**Xenopus tropicalis ptgr2, Prostaglandin reductase 2 [F7BWW5]**

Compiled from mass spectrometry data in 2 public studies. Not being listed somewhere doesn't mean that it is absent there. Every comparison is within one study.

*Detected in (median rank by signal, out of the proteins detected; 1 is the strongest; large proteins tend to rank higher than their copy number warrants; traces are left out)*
  embryo  #820 of 1900 (1 study)
  back skin  #1100 of 2100 (1 study)
  toe tip  #1400 of 2300 (1 study)
  toe tip with claw  #1400 of 2100 (1 study)